Protein content of human A549 lung carcinoma cells under DMSO or dasatinib treatment (1 to 385 of 6169)

A549 is a widely used human lung adenocarcinoma cell line. Here the cells were grown in culture and exposed for 24 hours either to DMSO as a vehicle control or to dasatinib at concentrations from 100 nM to 25 µM. Dasatinib is an ATP-competitive multikinase inhibitor that blocks ABL and SRC-family tyrosine kinases among others. The whole-cell proteome of all these conditions is combined into a single ranking.

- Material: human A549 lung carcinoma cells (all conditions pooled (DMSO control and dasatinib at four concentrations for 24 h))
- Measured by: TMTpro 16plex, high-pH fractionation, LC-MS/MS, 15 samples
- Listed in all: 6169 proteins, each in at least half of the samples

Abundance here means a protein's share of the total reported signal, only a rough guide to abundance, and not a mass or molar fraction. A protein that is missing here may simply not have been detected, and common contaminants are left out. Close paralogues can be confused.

rank	gene name	accession	protein name	amount (%)
1	ACTG1	P63261	Actin, cytoplasmic 2	1.3
2	PLEC	Q15149	Plectin	1.1
3	PKM	P14618	Pyruvate kinase PKM	0.91
4	ANXA2/ANXA2P2	P07355	Annexin A2	0.87
5	HSPA8	P11142	Heat shock cognate 71 kDa protein	0.84
6	FLNB	O75369	Filamin-B	0.7
7	GAPDH	P04406	Glyceraldehyde-3-phosphate dehydrogenase	0.65
8	HSP90AA1	P07900	Heat shock protein HSP 90-alpha	0.63
9	ALDH1A1	P00352	Aldehyde dehydrogenase 1A1	0.62
10	FLNA	P21333	Filamin-A	0.58
11	ACTN4	O43707	Alpha-actinin-4	0.57
12	MYH9	P35579	Myosin-9	0.56
13	G6PD	P11413	Glucose-6-phosphate 1-dehydrogenase	0.52
14	KRT18	P05783	Keratin, type I cytoskeletal 18	0.52
15	AKR1B10	O60218	Aldo-keto reductase family 1 member B10	0.5
16	KRT8	P05787	Keratin, type II cytoskeletal 8	0.48
17	EEF2	P13639	Elongation factor 2	0.46
18	DYNC1H1	Q14204	Cytoplasmic dynein 1 heavy chain 1	0.43
19	ENO1	P06733	Alpha-enolase	0.4
20	AHNAK	Q09666	Neuroblast differentiation-associated protein AHNAK	0.37
21	CLTC	Q00610	Clathrin heavy chain 1	0.37
22	PRKDC	P78527	DNA-dependent protein kinase catalytic subunit	0.35
23	TUBB4B	P68371	Tubulin beta-4B chain	0.34
24	TUBA1B	P68363	Tubulin alpha-1B chain	0.34
25	SLC25A6	P12236	ADP/ATP translocase 3	0.33
26	AKR1C1	Q04828	Aldo-keto reductase family 1 member C1	0.33
27	TKT	P29401	Transketolase	0.33
28	HNRNPA2B1	P22626	Heterogeneous nuclear ribonucleoproteins A2/B1	0.33
29	ALDOA	P04075	Fructose-bisphosphate aldolase A	0.32
30	NCL	P19338	Nucleolin	0.31
31	HSP90AB1	P08238	Heat shock protein HSP 90-beta	0.31
32	SPTBN1	Q01082	Spectrin beta chain, non-erythrocytic 1	0.31
33	H4C1	P62805	Histone H4	0.31
34	HNRNPC	P07910	Heterogeneous nuclear ribonucleoproteins C1/C2	0.31
35	EEF1A1/EEF1A1P5	P68104	Elongation factor 1-alpha 1	0.3
36	NPM1	P06748	Nucleophosmin	0.29
37	GPI	P06744	Glucose-6-phosphate isomerase	0.27
38	HSPA1B/HSPA1A	P0DMV9	Heat shock 70 kDa protein 1B	0.27
39	LRPPRC	P42704	Leucine-rich PPR motif-containing protein, mitochondrial	0.26
40	PFKP	Q01813	ATP-dependent 6-phosphofructokinase, platelet type	0.26
41	HSPA5	P11021	Endoplasmic reticulum chaperone BiP	0.25
42	FASN	P49327	Fatty acid synthase	0.25
43	TLN1	Q9Y490	Talin-1	0.25
44	HSPD1	P10809	60 kDa heat shock protein, mitochondrial	0.25
45	LMNA	P02545	Prelamin-A/C	0.25
46	VIM	P08670	Vimentin	0.25
47	EEF1G	P26641	Elongation factor 1-gamma	0.24
48	RPS3A	P61247	Small ribosomal subunit protein eS1	0.24
49	HSPA9	P38646	Stress-70 protein, mitochondrial	0.24
50	TPI1	P60174	Triosephosphate isomerase	0.24
51	MSN	P26038	Moesin	0.24
52	PGK1	P00558	Phosphoglycerate kinase 1	0.24
53	SPTAN1	Q13813	Spectrin alpha chain, non-erythrocytic 1	0.24
54	VCL	P18206	Vinculin	0.23
55	ANXA1	P04083	Annexin A1	0.22
56	DDX5	P17844	Probable ATP-dependent RNA helicase DDX5	0.22
57	RPL4	P36578	Large ribosomal subunit protein uL4	0.22
58	H2BC12/H2BC12L	O60814	Histone H2B type 1-K	0.22
59	ACLY	P53396	ATP-citrate synthase	0.22
60	EIF4A1	P60842	Eukaryotic initiation factor 4A-I	0.22
61	KRT7	P08729	Keratin, type II cytoskeletal 7	0.21
62	HNRNPU	Q00839	Heterogeneous nuclear ribonucleoprotein U	0.21
63	HSP90B1	P14625	Endoplasmin	0.21
64	TXNRD1	Q16881	Thioredoxin reductase 1, cytoplasmic	0.21
65	MYOF	Q9NZM1	Myoferlin	0.2
66	STIP1	P31948	Stress-induced-phosphoprotein 1	0.2
67	UGDH	O60701	UDP-glucose 6-dehydrogenase	0.2
68	RPL3	P39023	Large ribosomal subunit protein uL3	0.2
69	ALDH3A1	P30838	Aldehyde dehydrogenase, dimeric NADP-preferring	0.2
70	GDI2	P50395	Rab GDP dissociation inhibitor beta	0.2
71	EZR	P15311	Ezrin	0.2
72	PGD	P52209	6-phosphogluconate dehydrogenase, decarboxylating	0.19
73	ANXA5	P08758	Annexin A5	0.19
74	VCP	P55072	Transitional endoplasmic reticulum ATPase	0.19
75	RPL19	P84098	Large ribosomal subunit protein eL19	0.19
76	PFN1	P07737	Profilin-1	0.19
77	CCT4	P50991	T-complex protein 1 subunit delta	0.19
78	CCT5	P48643	T-complex protein 1 subunit epsilon	0.19
79	PRDX1	Q06830	Peroxiredoxin-1	0.19
80	CFL1	P23528	Cofilin-1	0.18
81	P4HB	P07237	Protein disulfide-isomerase	0.18
82	ATP5F1A	P25705	ATP synthase F(1) complex subunit alpha, mitochondrial	0.18
83	EIF5A/EIF5AL1	P63241	Eukaryotic translation initiation factor 5A-1	0.18
84	RPS4X	P62701	Small ribosomal subunit protein eS4, X isoform	0.18
85	CCT8	P50990	T-complex protein 1 subunit theta	0.18
86	NME2/NME2P1	P22392	Nucleoside diphosphate kinase B	0.18
87	H1-4	P10412	Histone H1.4	0.17
88	HNRNPM	P52272	Heterogeneous nuclear ribonucleoprotein M	0.17
89	PPIA	P62937	Peptidyl-prolyl cis-trans isomerase A	0.17
90	RPL11	P62913	Large ribosomal subunit protein uL5	0.17
91	H3C1/H3-4	P68431	Histone H3.1	0.17
92	TXN	P10599	Thioredoxin	0.17
93	EPRS1	P07814	Bifunctional glutamate/proline--tRNA ligase	0.16
94	AKR1B1	P15121	Aldo-keto reductase family 1 member B1	0.16
95	EIF3A	Q14152	Eukaryotic translation initiation factor 3 subunit A	0.16
96	H2AC20/H2AC18/H2AC14/…	Q16777	Histone H2A type 2-C	0.16
97	SLC3A2	P08195	Amino acid transporter heavy chain SLC3A2	0.16
98	RPS2	P15880	Small ribosomal subunit protein uS5	0.15
99	NONO	Q15233	Non-POU domain-containing octamer-binding protein	0.15
100	IQGAP1	P46940	Ras GTPase-activating-like protein IQGAP1	0.15
101	TALDO1	P37837	Transaldolase	0.15
102	PDIA4	P13667	Protein disulfide-isomerase A4	0.15
103	SLC25A3	Q00325	Solute carrier family 25 member 3	0.15
104	HSPE1	P61604	10 kDa heat shock protein, mitochondrial	0.15
105	LDHA	P00338	L-lactate dehydrogenase A chain	0.15
106	PLS3	P13797	Plastin-3	0.15
107	HSPA4	P34932	Heat shock 70 kDa protein 4	0.15
108	AHCY	P23526	Adenosylhomocysteinase	0.15
109	LDHB	P07195	L-lactate dehydrogenase B chain	0.15
110	IMMT	Q16891	MICOS complex subunit MIC60	0.14
111	RPS3	P23396	Small ribosomal subunit protein uS3	0.14
112	UBA1	P22314	Ubiquitin-like modifier-activating enzyme 1	0.14
113	KPNB1	Q14974	Importin subunit beta-1	0.14
114	MDH2	P40926	Malate dehydrogenase, mitochondrial	0.14
115	HNRNPA1/HNRNPA1L2	P09651	Heterogeneous nuclear ribonucleoprotein A1	0.14
116	SYNCRIP	O60506	Heterogeneous nuclear ribonucleoprotein Q	0.14
117	RPL27A	P46776	Large ribosomal subunit protein uL15	0.14
118	XRCC6	P12956	X-ray repair cross-complementing protein 6	0.14
119	NQO1	P15559	NAD(P)H dehydrogenase [quinone] 1	0.14
120	RPSA	P08865	Small ribosomal subunit protein uS2	0.14
121	PDIA3	P30101	Protein disulfide-isomerase A3	0.13
122	RPL7	P18124	Large ribosomal subunit protein uL30	0.13
123	RPL7A	P62424	Large ribosomal subunit protein eL8	0.13
124	RPL26	P61254	Large ribosomal subunit protein uL24	0.13
125	RPL10	P27635	Large ribosomal subunit protein uL16	0.13
126	SFPQ	P23246	Splicing factor, proline- and glutamine-rich	0.13
127	RPL15	P61313	Large ribosomal subunit protein eL15	0.13
128	ATIC	P31939	Bifunctional purine biosynthesis protein ATIC	0.13
129	HNRNPK	P61978	Heterogeneous nuclear ribonucleoprotein K	0.13
130	MTHFD1	P11586	C-1-tetrahydrofolate synthase, cytoplasmic	0.13
131	PCNA	P12004	Proliferating cell nuclear antigen	0.13
132	RACK1	P63244	Small ribosomal subunit protein RACK1	0.13
133	CCT3	P49368	T-complex protein 1 subunit gamma	0.13
134	DDX3X	O00571	ATP-dependent RNA helicase DDX3X	0.13
135	GCN1	Q92616	Stalled ribosome sensor GCN1	0.13
136	PABPC1	P11940	Polyadenylate-binding protein 1	0.13
137	HSPH1	Q92598	Heat shock protein 105 kDa	0.13
138	RPL5	P46777	Large ribosomal subunit protein uL18	0.13
139	AARS1	P49588	Alanine--tRNA ligase, cytoplasmic	0.12
140	XRCC5	P13010	X-ray repair cross-complementing protein 5	0.12
141	PYGB	P11216	Glycogen phosphorylase, brain form	0.12
142	KHSRP	Q92945	Far upstream element-binding protein 2	0.12
143	RPS11	P62280	Small ribosomal subunit protein uS17	0.12
144	RARS1	P54136	Arginine--tRNA ligase, cytoplasmic	0.12
145	VDAC1	P21796	Non-selective voltage-gated ion channel VDAC1	0.12
146	RPS16	P62249	Small ribosomal subunit protein uS9	0.12
147	RPS6	P62753	Small ribosomal subunit protein eS6	0.12
148	ATP5F1B	P06576	ATP synthase F(1) complex subunit beta, mitochondrial	0.12
149	FKBP4	Q02790	Peptidyl-prolyl cis-trans isomerase FKBP4	0.11
150	RPL8	P62917	Large ribosomal subunit protein uL2	0.11
151	YWHAE	P62258	14-3-3 protein epsilon	0.11
152	SRSF3	P84103	Serine/arginine-rich splicing factor 3	0.11
153	RRBP1	Q9P2E9	Ribosome-binding protein 1	0.11
154	EIF4G1	Q04637	Eukaryotic translation initiation factor 4 gamma 1	0.11
155	COPA	P53621	Coatomer subunit alpha	0.11
156	PA2G4	Q9UQ80	Proliferation-associated protein 2G4	0.11
157	ANXA4	P09525	Annexin A4	0.11
158	WDR1	O75083	WD repeat-containing protein 1	0.11
159	TUFM	P49411	Elongation factor Tu, mitochondrial	0.11
160	SNRNP200	O75643	U5 small nuclear ribonucleoprotein 200 kDa helicase	0.11
161	HDLBP	Q00341	Vigilin	0.11
162	SND1	Q7KZF4	Staphylococcal nuclease domain-containing protein 1	0.11
163	LASP1	Q14847	LIM and SH3 domain protein 1	0.11
164	MAP1B	P46821	Microtubule-associated protein 1B	0.11
165	CBR1	P16152	Carbonyl reductase [NADPH] 1	0.11
166	HNRNPL	P14866	Heterogeneous nuclear ribonucleoprotein L	0.11
167	CAP1	Q01518	Adenylyl cyclase-associated protein 1	0.11
168	CAD	P27708	Multifunctional protein CAD	0.11
169	SEPTIN9	Q9UHD8	Septin-9	0.11
170	MAP4	P27816	Microtubule-associated protein 4	0.11
171	PHB2	Q99623	Prohibitin-2	0.11
172	LTA4H	P09960	Leukotriene A-4 hydrolase	0.11
173	TPR	P12270	Nucleoprotein TPR	0.1
174	CCT7	Q99832	T-complex protein 1 subunit eta	0.1
175	PPIB	P23284	Peptidyl-prolyl cis-trans isomerase B	0.1
176	PPA1	Q15181	Inorganic pyrophosphatase	0.1
177	PGAM1	P18669	Phosphoglycerate mutase 1	0.1
178	HADHA	P40939	Trifunctional enzyme subunit alpha, mitochondrial	0.1
179	NUMA1	Q14980	Nuclear mitotic apparatus protein 1	0.1
180	CCT2	P78371	T-complex protein 1 subunit beta	0.1
181	TPM2	P07951	Tropomyosin beta chain	0.1
182	MYO1C	O00159	Unconventional myosin-Ic	0.099
183	TRIM28	Q13263	Transcription intermediary factor 1-beta	0.099
184	PDCD6IP	Q8WUM4	Programmed cell death 6-interacting protein	0.099
185	CCT6A	P40227	T-complex protein 1 subunit zeta	0.099
186	FUS	P35637	RNA-binding protein FUS	0.099
187	EIF3C/EIF3CL	Q99613	Eukaryotic translation initiation factor 3 subunit C	0.099
188	TCP1	P17987	T-complex protein 1 subunit alpha	0.098
189	SLC25A5	P05141	ADP/ATP translocase 2	0.098
190	DDX1	Q92499	ATP-dependent RNA helicase DDX1	0.097
191	UCHL1	P09936	Ubiquitin carboxyl-terminal hydrolase isozyme L1	0.097
192	CAPN2	P17655	Calpain-2 catalytic subunit	0.096
193	IARS1	P41252	Isoleucine--tRNA ligase, cytoplasmic	0.095
194	RPS9	P46781	Small ribosomal subunit protein uS4	0.095
195	PRPF8	Q6P2Q9	Pre-mRNA-processing-splicing factor 8	0.095
196	IDH1	O75874	Isocitrate dehydrogenase [NADP] cytoplasmic	0.095
197	CAND1	Q86VP6	Cullin-associated NEDD8-dissociated protein 1	0.094
198	GART	P22102	Trifunctional purine biosynthetic protein adenosine-3	0.094
199	COPB2	P35606	Coatomer subunit beta'	0.094
200	RPS7	P62081	Small ribosomal subunit protein eS7	0.093
201	RPS18	P62269	Small ribosomal subunit protein uS13	0.093
202	HMGB1/HMGB1P1	P09429	High mobility group protein B1	0.093
203	KTN1	Q86UP2	Kinectin	0.093
204	DDX21	Q9NR30	Nucleolar RNA helicase 2	0.093
205	NPEPPS	P55786	Puromycin-sensitive aminopeptidase	0.092
206	CTTN	Q14247	Src substrate cortactin	0.092
207	RANBP2	P49792	E3 SUMO-protein ligase RanBP2	0.091
208	CSE1L	P55060	Exportin-2	0.091
209	YWHAZ	P63104	14-3-3 protein zeta/delta	0.091
210	DHX9	Q08211	ATP-dependent RNA helicase A	0.09
211	EIF4B	P23588	Eukaryotic translation initiation factor 4B	0.089
212	FUBP1	Q96AE4	Far upstream element-binding protein 1	0.089
213	ILF3	Q12906	Interleukin enhancer-binding factor 3	0.088
214	LMNB2	Q03252	Lamin-B2	0.087
215	CS	O75390	Citrate synthase, mitochondrial	0.087
216	RPS8	P62241	Small ribosomal subunit protein eS8	0.087
217	SUPT16H	Q9Y5B9	FACT complex subunit SPT16	0.087
218	TARS1	P26639	Threonine--tRNA ligase 1, cytoplasmic	0.087
219	ATP2A2	P16615	Sarcoplasmic/endoplasmic reticulum calcium ATPase 2	0.086
220	RPS24	P62847	Small ribosomal subunit protein eS24	0.086
221	EFTUD2	Q15029	116 kDa U5 small nuclear ribonucleoprotein component	0.086
222	TUBB	P07437	Tubulin beta chain	0.086
223	TAGLN2	P37802	Transgelin-2	0.086
224	CKAP5	Q14008	Cytoskeleton-associated protein 5	0.085
225	RPS27A	P62979	Ubiquitin-ribosomal protein eS31 fusion protein	0.085
226	MATR3	P43243	Matrin-3	0.084
227	KIF5B	P33176	Kinesin-1 heavy chain	0.084
228	CANX	P27824	Calnexin	0.083
229	RPS23	P62266	Small ribosomal subunit protein uS12	0.083
230	ADAR	P55265	Double-stranded RNA-specific adenosine deaminase	0.082
231	YWHAG	P61981	14-3-3 protein gamma	0.082
232	AKR1C3	P42330	Aldo-keto reductase family 1 member C3	0.082
233	PRDX6	P30041	Peroxiredoxin-6	0.082
234	PSMC6	P62333	26S proteasome regulatory subunit 10B	0.082
235	RPL18A	Q02543	Large ribosomal subunit protein eL20	0.081
236	GANAB	Q14697	Neutral alpha-glucosidase AB	0.081
237	RPL36A	P83881	Large ribosomal subunit protein eL42	0.081
238	LGALS1	P09382	Galectin-1	0.08
239	KARS1	Q15046	Lysine--tRNA ligase	0.08
240	RPS13	P62277	Small ribosomal subunit protein uS15	0.08
241	SSB	P05455	Lupus La protein	0.079
242	RAB7A	P51149	Ras-related protein Rab-7a	0.079
243	PPP1CA	P62136	Serine/threonine-protein phosphatase PP1-alpha catalytic subunit	0.079
244	IGF2BP1	Q9NZI8	Insulin-like growth factor 2 mRNA-binding protein 1	0.079
245	RUVBL2	Q9Y230	RuvB-like 2	0.078
246	RPL6	Q02878	Large ribosomal subunit protein eL6	0.078
247	PCBP1	Q15365	Poly(rC)-binding protein 1	0.078
248	ASPH	Q12797	Aspartyl/asparaginyl beta-hydroxylase	0.077
249	RPL28	P46779	Large ribosomal subunit protein eL28	0.077
250	SSRP1	Q08945	FACT complex subunit SSRP1	0.077
251	MIF	P14174	Macrophage migration inhibitory factor	0.077
252	AP2B1	P63010	AP-2 complex subunit beta	0.077
253	CALR	P27797	Calreticulin	0.077
254	FSCN1	Q16658	Fascin	0.077
255	AHNAK2	Q8IVF2	Protein AHNAK2	0.076
256	HADHB	P55084	Trifunctional enzyme subunit beta, mitochondrial	0.076
257	SEC31A	O94979	Protein transport protein Sec31A	0.075
258	NAMPT	P43490	Nicotinamide phosphoribosyltransferase	0.075
259	NSUN2	Q08J23	RNA cytosine C(5)-methyltransferase NSUN2	0.074
260	LMNB1	P20700	Lamin-B1	0.074
261	MYL6	P60660	Myosin light polypeptide 6	0.074
262	CORO1C	Q9ULV4	Coronin-1C	0.074
263	IPO5	O00410	Importin-5	0.073
264	PSAT1	Q9Y617	Phosphoserine aminotransferase	0.073
265	TNPO1	Q92973	Transportin-1	0.073
266	PARK7	Q99497	Parkinson disease protein 7	0.073
267	SF3B1	O75533	Splicing factor 3B subunit 1	0.073
268	RPL24	P83731	Large ribosomal subunit protein eL24	0.073
269	HUWE1	Q7Z6Z7	E3 ubiquitin-protein ligase HUWE1	0.073
270	GTF2I	P78347	General transcription factor II-I	0.072
271	KYNU	Q16719	Kynureninase	0.072
272	PSMD2	Q13200	26S proteasome non-ATPase regulatory subunit 2	0.071
273	ACTN1	P12814	Alpha-actinin-1	0.071
274	DDX39B	Q13838	Spliceosome RNA helicase DDX39B	0.071
275	ANP32A	P39687	Acidic leucine-rich nuclear phosphoprotein 32 family member A	0.071
276	ERP29	P30040	Endoplasmic reticulum resident protein 29	0.071
277	PEBP1	P30086	Phosphatidylethanolamine-binding protein 1	0.071
278	DPYSL2	Q16555	Dihydropyrimidinase-related protein 2	0.071
279	DLD	P09622	Dihydrolipoyl dehydrogenase, mitochondrial	0.07
280	S100A11	P31949	Protein S100-A11	0.07
281	CTNND1	O60716	Catenin delta-1	0.07
282	PSMC1	P62191	26S proteasome regulatory subunit 4	0.07
283	SHMT2	P34897	Serine hydroxymethyltransferase, mitochondrial	0.07
284	PSMD1	Q99460	26S proteasome non-ATPase regulatory subunit 1	0.07
285	RNF213	Q63HN8	E3 ubiquitin-protein ligase RNF213	0.07
286	SMARCA5	O60264	SWI/SNF-related matrix-associated actin-dependent regulator of chromatin subfamily A member 5	0.07
287	RPL27	P61353	Large ribosomal subunit protein eL27	0.069
288	NOP56	O00567	Nucleolar protein 56	0.069
289	HNRNPR	O43390	Heterogeneous nuclear ribonucleoprotein R	0.069
290	HNRNPA3	P51991	Heterogeneous nuclear ribonucleoprotein A3	0.069
291	ITGB1	P05556	Integrin beta-1	0.068
292	RPS17	P08708	Small ribosomal subunit protein eS17	0.068
293	MCM3	P25205	DNA replication licensing factor MCM3	0.068
294	NARS1	O43776	Asparagine--tRNA ligase, cytoplasmic	0.068
295	DDB1	Q16531	DNA damage-binding protein 1	0.068
296	S100A10	P60903	Protein S100-A10	0.068
297	COTL1	Q14019	Coactosin-like protein	0.068
298	PFAS	O15067	Phosphoribosylformylglycinamidine synthase	0.068
299	TGM2	P21980	Protein-glutamine gamma-glutamyltransferase 2	0.067
300	MDH1	P40925	Malate dehydrogenase, cytoplasmic	0.067
301	PARP1	P09874	Poly [ADP-ribose] polymerase 1	0.067
302	EIF5B	O60841	Eukaryotic translation initiation factor 5B	0.067
303	CLIC1	O00299	Chloride intracellular channel protein 1	0.067
304	XPO1	O14980	Exportin-1	0.066
305	UQCRC2	P22695	Cytochrome b-c1 complex subunit 2, mitochondrial	0.066
306	SRSF6	Q13247	Serine/arginine-rich splicing factor 6	0.066
307	RPS5	P46782	Small ribosomal subunit protein uS7	0.066
308	CKAP4	Q07065	Cytoskeleton-associated protein 4	0.066
309	MYBBP1A	Q9BQG0	Myb-binding protein 1A	0.066
310	ATP1A1	P05023	Sodium/potassium-transporting ATPase subunit alpha-1	0.066
311	PTBP1	P26599	Polypyrimidine tract-binding protein 1	0.066
312	CAVIN1	Q6NZI2	Caveolae-associated protein 1	0.066
313	CACYBP	Q9HB71	Calcyclin-binding protein	0.066
314	FDXR	P22570	NADPH:adrenodoxin oxidoreductase, mitochondrial	0.066
315	RPL9	P32969	Large ribosomal subunit protein uL6	0.066
316	DPYSL5	Q9BPU6	Dihydropyrimidinase-related protein 5	0.065
317	RTCB	Q9Y3I0	RNA-splicing ligase RtcB homolog	0.065
318	UBE2N/UBE2NL	P61088	Ubiquitin-conjugating enzyme E2 N	0.065
319	PPP2R1A	P30153	Serine/threonine-protein phosphatase 2A 65 kDa regulatory subunit A alpha isoform	0.065
320	SFN	P31947	14-3-3 protein sigma	0.065
321	DDX18	Q9NVP1	ATP-dependent RNA helicase DDX18	0.065
322	NOP2	P46087	28S rRNA (cytosine(4447)-C(5))-methyltransferase	0.065
323	EIF2S3/EIF2S3B	P41091	Eukaryotic translation initiation factor 2 subunit 3	0.064
324	GSPT1	P15170	Eukaryotic peptide chain release factor GTP-binding subunit ERF3A	0.064
325	RAN	P62826	GTP-binding nuclear protein Ran	0.064
326	EIF4A3	P38919	Eukaryotic initiation factor 4A-III	0.064
327	RBMX	P38159	RNA-binding motif protein, X chromosome	0.064
328	TFRC	P02786	Transferrin receptor protein 1	0.063
329	GLS	O94925	Glutaminase kidney isoform, mitochondrial	0.063
330	NASP	P49321	Nuclear autoantigenic sperm protein	0.063
331	CAPZB	P47756	F-actin-capping protein subunit beta	0.063
332	ETFA	P13804	Electron transfer flavoprotein subunit alpha, mitochondrial	0.063
333	ACTR3	P61158	Actin-related protein 3	0.063
334	PSMD13	Q9UNM6	26S proteasome non-ATPase regulatory subunit 13	0.063
335	RPN1	P04843	Dolichyl-diphosphooligosaccharide--protein glycosyltransferase subunit 1	0.063
336	ME1	P48163	NADP-dependent malic enzyme	0.063
337	MVP	Q14764	Major vault protein	0.062
338	YWHAQ	P27348	14-3-3 protein theta	0.062
339	DSTN	P60981	Destrin	0.062
340	PPIF	P30405	Peptidyl-prolyl cis-trans isomerase F, mitochondrial	0.062
341	MYO1B	O43795	Unconventional myosin-Ib	0.062
342	MYH10	P35580	Myosin-10	0.062
343	PDHA1	P08559	Pyruvate dehydrogenase E1 component subunit alpha, somatic form, mitochondrial	0.061
344	AHSA1	O95433	Activator of 90 kDa heat shock protein ATPase homolog 1	0.061
345	STRAP	Q9Y3F4	Serine-threonine kinase receptor-associated protein	0.061
346	FKBP3	Q00688	Peptidyl-prolyl cis-trans isomerase FKBP3	0.061
347	PSMA3	P25788	Proteasome subunit alpha type-3	0.061
348	EEF1D	P29692	Elongation factor 1-delta	0.061
349	VDAC2	P45880	Non-selective voltage-gated ion channel VDAC2	0.06
350	RDX	P35241	Radixin	0.06
351	S100A4	P26447	Protein S100-A4	0.06
352	SAE1	Q9UBE0	SUMO-activating enzyme subunit 1	0.06
353	SF3B3	Q15393	Splicing factor 3B subunit 3	0.06
354	RPS20	P60866	Small ribosomal subunit protein uS10	0.06
355	DARS1	P14868	Aspartate--tRNA ligase, cytoplasmic	0.06
356	PHB1	P35232	Prohibitin 1	0.059
357	HSD17B4	P51659	Peroxisomal multifunctional enzyme type 2	0.059
358	RPL31	P62899	Large ribosomal subunit protein eL31	0.059
359	LARS1	Q9P2J5	Leucine--tRNA ligase, cytoplasmic	0.059
360	METAP2	P50579	Methionine aminopeptidase 2	0.059
361	PGM1	P36871	Phosphoglucomutase-1	0.059
362	PAICS	P22234	Bifunctional phosphoribosylaminoimidazole carboxylase/phosphoribosylaminoimidazole succinocarboxamide synthetase	0.058
363	DDX46	Q7L014	Probable ATP-dependent RNA helicase DDX46	0.058
364	DNM2	P50570	Dynamin-2	0.058
365	RPS19	P39019	Small ribosomal subunit protein eS19	0.058
366	GCLC	P48506	Glutamate--cysteine ligase catalytic subunit	0.058
367	RAB10	P61026	Ras-related protein Rab-10	0.058
368	EIF2S1	P05198	Eukaryotic translation initiation factor 2 subunit 1	0.058
369	RPL23	P62829	Large ribosomal subunit protein uL14	0.057
370	NAA15	Q9BXJ9	N-alpha-acetyltransferase 15, NatA auxiliary subunit	0.057
371	RPL14	P50914	Large ribosomal subunit protein eL14	0.057
372	EPHX1	P07099	Epoxide hydrolase 1	0.057
373	EIF5	P55010	Eukaryotic translation initiation factor 5	0.057
374	IPO7	O95373	Importin-7	0.057
375	PSMA1	P25786	Proteasome subunit alpha type-1	0.057
376	GSTP1	P09211	Glutathione S-transferase P	0.057
377	DNM1L	O00429	Dynamin-1-like protein	0.057
378	DDX27	Q96GQ7	Probable ATP-dependent RNA helicase DDX27	0.056
379	MSH6	P52701	DNA mismatch repair protein Msh6	0.056
380	FARSB	Q9NSD9	Phenylalanine--tRNA ligase beta subunit	0.056
381	HNRNPA0	Q13151	Heterogeneous nuclear ribonucleoprotein A0	0.055
382	RPS14	P62263	Small ribosomal subunit protein uS11	0.055
383	PHGDH	O43175	D-3-phosphoglycerate dehydrogenase	0.055
384	EIF3B	P55884	Eukaryotic translation initiation factor 3 subunit B	0.055
385	USP9X	Q93008	Ubiquitin carboxyl-terminal hydrolase 9X	0.055

Alongside cytoskeletal proteins, chaperones and glycolytic enzymes, the detoxifying and NADPH-producing enzymes ALDH1A1, AKR1B10, G6PD, AKR1C1 and transketolase rank unusually high, which fits the strong NRF2 antioxidant programme that A549 cells are known for. Keratins 8 and 18 reflect the epithelial origin of the line. Because drug-treated cells are pooled with controls, the ranking describes A549 cells under a mix of conditions, not untreated cells alone.